CDV3 CDV3 homolog, Chlorocebus sabaeus

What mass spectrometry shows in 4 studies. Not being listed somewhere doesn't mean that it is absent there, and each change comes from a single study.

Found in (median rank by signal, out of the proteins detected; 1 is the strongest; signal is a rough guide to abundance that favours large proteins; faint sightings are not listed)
• COS-7 cells: #860 of 7900 (1 study)
• Vero E6 cells (Chlorocebus sabaeus with Severe acute respiratory syndrome coronavirus 2): #1100 of 4400 (3 studies, 700 to 2200)
• Vero E6 cells: #1500 of 5100 (2 studies, 480 to 2600)